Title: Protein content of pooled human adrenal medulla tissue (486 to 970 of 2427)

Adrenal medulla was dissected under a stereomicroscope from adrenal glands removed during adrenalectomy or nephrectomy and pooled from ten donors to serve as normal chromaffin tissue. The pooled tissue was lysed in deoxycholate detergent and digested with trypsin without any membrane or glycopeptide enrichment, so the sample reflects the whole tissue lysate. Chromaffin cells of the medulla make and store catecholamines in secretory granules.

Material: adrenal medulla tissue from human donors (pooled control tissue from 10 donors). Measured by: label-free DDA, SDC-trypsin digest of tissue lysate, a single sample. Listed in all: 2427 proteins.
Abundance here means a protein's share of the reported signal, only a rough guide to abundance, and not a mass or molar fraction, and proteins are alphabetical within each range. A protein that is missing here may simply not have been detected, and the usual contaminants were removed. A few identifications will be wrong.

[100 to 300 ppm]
  A1BG
  ABHD14B
  ACADS
  ACAT2
  ACLY
  ACTR3
  AHCY
  AK3
  ALDH6A1
  ANP32A
  AP2A1
  AP3D1
  APRT
  ARHGDIA
  ARL6IP5
  ASAH1
  ASS1
  ATP1B1
  ATP2A2/ATP2A1
  ATP6V0A1
  BAG2
  BANF1
  C11orf54
  CALD1
  CAPZA1
  CARHSP1
  CD14
  CFH
  CKAP4
  CLIC4
  CNDP2
  CNP
  COPA
  COX6B1
  CSE1L
  CSTB
  CTSA
  DBI
  DBT
  DDAH1
  DDOST
  DDX1
  DDX3X/DDX3Y
  DHRS7
  DHX9
  DLST
  DYNLL2
  EBP
  ECI2
  EEF1B2
  EPB41L3
  EPB42
  FARP1
  FDPS
  FSCN1
  G6PD
  GAA
  GATD3
  GGH
  GLA
  GLG1
  GNAS/GNAL
  GPX3
  H1-0
  HDLBP
  HIBCH
  HMGCL
  HNRNPH1
  HNRNPM
  HP1BP3
  HSD17B12
  HSPA4
  HSPB6
  IDH2
  IFI30
  ILF2
  ILK
  IMPDH2
  ITGB1
  LAMA2
  LAMTOR3
  LANCL1
  LETM1
  LPP
  MARS1
  MTPN
  NDRG4
  NDUFA13
  NDUFAB1
  NDUFS2
  NDUFV1
  NID1
  NSF
  NUCB1
  NUCB2
  NUTF2
  OLA1
  OPA1
  ORM1
  PABPC1
  PCBP2
  PDCD6IP
  PDLIM1
  PEA15
  PF4
  PFKL
  PGM2
  PICALM
  PITRM1
  PLIN2
  PPIF
  PRKAR2A
  PSMA2
  PSMB3
  PSMD11
  PSMD5
  PSME1
  PTGES2
  PTPA
  QARS1
  QPRT
  RAB2A
  RPL12
  RPL27A
  RPL38
  RPLP0/RPLP0P6
  RPS12
  RPS13
  RPS4X
  RRBP1
  RTCB
  RTRAF
  SAR1B
  SCOC
  SDR39U1
  SEC22B
  SERPINF2
  SET/SETSIP
  SH3BGRL3
  SLC25A13
  SORBS2
  SRI
  STOML2
  TALDO1
  TARDBP
  TFRC
  THBS1
  TLN2
  TMED10
  TMEM43
  TMOD1
  TNXB
  TST
  TUBB1
  UBE2L3/UBE2L5
  UBE2N
  VAMP2
  VARS1
  XPO1

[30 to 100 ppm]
  AADAC
  AARS1
  ABCC3
  ABCE1
  ABHD10
  ACAA1
  ACADM
  ACOT13
  ACSL1
  ACSS3
  AFM
  AGT
  AIMP1
  AKAP12
  AKR1C2
  ALCAM
  ANK2
  ANXA4
  AP1G1
  APMAP
  APOA4
  APOE
  ARPC1B
  ARPC3
  ARPC4
  ASPH
  ATIC
  ATP1B3
  ATP5MF
  ATP5MG
  ATP6V0D1
  ATP6V1G1/ATP6V1G2
  AUH
  BAG6
  BCS1L
  BPGM
  C2CD2
  C9
  CACYBP
  CALB2
  CAPZB
  CAST
  CDS2
  CHID1
  CIRBP
  CNPY3
  COASY
  COL4A1
  COL4A2
  COMMD9
  COPB2
  COPG1
  CORO1A
  CORO1B
  COX7A1
  CPT2
  CRIP2
  CSNK2A3/CSNK2A1
  CSRP1
  CTNNA1
  CTNNB1
  CTNND1
  CTSB
  CYB5R1
  CYBB
  CYC1
  CYGB
  CYP51A1
  DARS1
  DBNL
  DCN
  DDAH2
  DDT/DDTL
  DDX39B/DDX39A
  DKK3
  DMTN
  DNAJA2
  DNM2
  DPP3
  DPYSL3
  DSTN
  DYNC1LI2
  EEF1D
  EIF3A
  EIF3C/EIF3CL
  EIF3L
  EIF3M
  EIF5
  EIF6
  ELANE
  EMILIN1
  EML2
  ENOPH1
  EPB41
  EPB41L2
  EPHX2
  FABP3
  FAF2
  FAHD1
  FAM114A1
  FARSA
  FERMT2
  FKBP2
  FLOT1
  GALM
  GBP2
  GC
  GCDH
  GCN1
  GET3
  GLO1
  GMFB
  GNAI2
  GPX1
  GRIPAP1
  GRPEL1
  GSS
  GSTO1
  H2AC6/H2AC25/H2AC4
  HDHD2
  HEBP1
  HEBP2
  HEXA
  HEXB
  HIGD2A
  HNRNPA0
  HNRNPUL2
  HPRT1
  HSPA12A
  IARS1
  IDH3B
  IGHG3
  IGLC3/IGLC2/IGLC6/…
  INF2
  IPO5
  ITIH1
  ITIH2
  ITIH4
  ITPA
  IVD
  KHDRBS1
  KIF5B
  KNG1
  LACTB
  LAMA4
  LAMB1
  LAMP1
  LAP3
  LMNB1
  LMNB2
  LRRC47
  LSM2
  LSS
  MACROH2A1
  MAP1B
  MAPK1
  MAPK3
  MBOAT7
  MCCC1
  MCCC2
  ME1
  MPC1
  MPV17
  MSI2
  MT-CO1
  MTAP
  MVK
  MYLK
  NARS1
  NAXD
  NCLN
  NDRG1
  NDUFA4
  NDUFS5
  NDUFV2
  NEFH
  NEFL
  NIBAN2
  NIPSNAP2
  NIPSNAP3A
  NIT1
  NOMO1/NOMO3/NOMO2
  NPC2
  NPDC1
  NQO2
  NSFL1C
  NT5E
  OAT
  OCIAD1
  PA2G4
  PARVA
  PARVB
  PCSK1N
  PCSK2
  PDHA1
  PDHB
  PDIA4
  PDXK
  PFKP
  PGM5
  PHPT1
  PLD3
  PLS3
  PPP1R12A
  PPP2R2A/PPP2R2D
  PRCP
  PREP
  PRKCA
  PRKCSH
  PRXL2A
  PSMA4
  PSMB2
  PSMC4
  PSMD13
  PSMD2
  PSMD3
  PSMD7
  PTGES3
  PTGR1
  PTGR2
  PTPN6
  RAB14
  RAC1
  RALY
  RANGAP1
  RARS1
  RBBP7
  RBM3
  RBP1
  RGN
  RNASET2
  RNPEP
  RPA2
  RPL10
  RPL10A
  RPL11
  RPL17
  RPL22
  RPL3
  RPL5
  RPL7A
  RPL9
  RPS14
  RPS16
  RPS17
  RPS18
  RPS24
  RPS27A
  RPS5
  RPS6
  RPS8
  RRAS
  RTCA
  RUVBL1
  S100A10
  S100A9
  S100B
  SAMM50
  SAR1A
  SCFD1
  SCO1
  SELENOF
  SEPTIN7
  SEPTIN9
  SERPINA3
  SERPINB6
  SERPINH1
  SF3B1
  SF3B4
  SFPQ
  SFXN1
  SH3BGRL
  SLC18A2
  SLC25A1
  SLC25A3
  SLC25A5
  SNCG
  SNRNP200
  SNRPE
  SORBS1
  SQOR
  SRP68
  SSB
  STAR
  STARD10
  STAT5A
  STT3A
  SUCLA2
  SUCLG2
  SUN2
  SURF4
  SYNCRIP
  TAGLN3
  TIMM13
  TIMM44
  TMEM14C
  TMEM205
  TMEM33
  TNPO1
  TOLLIP
  TOM1
  TOMM40
  TOMM70
  TSN
  TSPO
  TUBA4A
  TUBB6
  TUBG2/TUBG1
  TXN
  TXN2
  TXNRD2
  UBR4
  UFL1
  UROD
  USO1
  UTRN
  VCAN
  VPS29
  VTN
  VWA5B2
  WARS1
  YARS1
  YWHAB
  YWHAG
  ZMPSTE24
  ZYX